OXCT1 Succinyl-CoA:3-ketoacid coenzyme A transferase 1, mitochondrial, Sus scrofa

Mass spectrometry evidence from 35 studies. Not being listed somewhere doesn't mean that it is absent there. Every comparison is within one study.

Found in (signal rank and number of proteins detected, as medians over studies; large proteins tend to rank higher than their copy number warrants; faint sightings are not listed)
* right ventricle; #100 of 5000 (1 study)
* left ventricle; #110 of 5000 (1 study)
* left atrium; #140 of 5200 (1 study)
* right atrium; #160 of 5200 (1 study)
* heart; #89 of 1400 (1 study)
* heart left ventricle; #130 of 2400 (2 studies, 120 to 150)
* anterior pituitary cells; #370 of 6400 (1 study)
* monocyte-derived macrophages; #62 of 170 (1 study)
* heart; #200 of 1700 (3 studies, 140 to 360)
* breast; #220 of 2200 (1 study)
* pituitary gland; #400 of 6400 (1 study)
* kidney; #310 of 3300 (1 study)
* monocyte-derived macrophages (Sus scrofa with Suid alphaherpesvirus 1); #78 of 200 (1 study)
* monocyte-derived macrophages (Sus scrofa with African swine fever virus); #94 of 270 (1 study)
* lung; #410 of 4600 (1 study)
* ileum; #410 of 3300 (1 study)
* stomach fundus; #350 of 2400 (1 study)
* longissimus dorsi muscle; #570 of 5100 (1 study)
* jejunum; #550 of 3500 (1 study)
* skeletal muscle; #460 of 1800 (4 studies, 380 to 780)
* stomach pylorus; #600 of 3000 (1 study)
* artery; #520 of 2100 (1 study)
* glomerulus; #440 of 1400 (1 study)
* vocal fold; #500 of 1600 (1 study)
* lung lower lobe; #730 of 3200 (1 study)
* endometrium; #940 of 5100 (1 study)
* lung upper lobe; #720 of 2900 (1 study)
* lung; #870 of 4200 (2 studies, 840 to 910)
* triceps brachii muscle; #450 of 950 (1 study)
* adenohypophysis; #760 of 2600 (1 study)
* biceps femoris muscle; #450 of 910 (1 study)
* sperm; #650 of 1700 (1 study)
* granulosa cells; #1000 of 3700 (2 studies, 670 to 1300)
* peripheral blood mononuclear cells; #920 of 2800 (1 study)
* skeletal muscle (thigh); #780 of 1700 (1 study)
* distal colon; #1100 of 3200 (1 study)
* skeletal muscle (upper arm); #760 of 1600 (1 study)
* pancreas; #1500 of 6500 (2 studies, 1500 to 1600)
* jejunum; #700 of 1300 (1 study)
* sperm; #830 of 1800 (1 study)
* cecum; #1200 of 3500 (1 study)
* pancreatic ductal organoids; #2000 of 8300 (1 study)
* jejunum (Sus scrofa domesticus with Porcine epidemic diarrhea virus); #780 of 1300 (1 study)
* small intestine submucosa; #850 of 1300 (1 study)
* airway leukocytes; #1300 of 2400 (1 study)
* duodenum; #1600 of 3500 (1 study)
* fermented sausage (Sus scrofa with Lactococcus lactis); #1300 of 1900 (1 study)
* cerebral cortex; #2000 of 4600 (1 study)
* proximal colon; #1800 of 3500 (1 study)
* caudate nucleus; #2300 of 5100 (1 study)
* liver; #2900 of 5600 (1 study)

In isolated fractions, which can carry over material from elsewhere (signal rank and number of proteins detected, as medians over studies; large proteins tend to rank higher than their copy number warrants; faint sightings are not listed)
* artery, decellularized extracellular matrix; #590 of 2400 (1 study)

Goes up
* GHR knockout vs wild type, in heart of domestic pigs: 1.7× (n=8)
* 6 months vs 0 months old, large-body Lijiang pigs, in longissimus dorsi muscle of large-body Lijiang pigs: 1.8× (n=3)

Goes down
* 6 months vs 0 months old, small-body Lijiang pigs, in longissimus dorsi muscle of small-body Lijiang pigs: 1.5× (n=3)
* DMD exon 52 deletion vs wild type, younger than 1 week, in skeletal muscle of domestic pigs: 1.9× (n=4)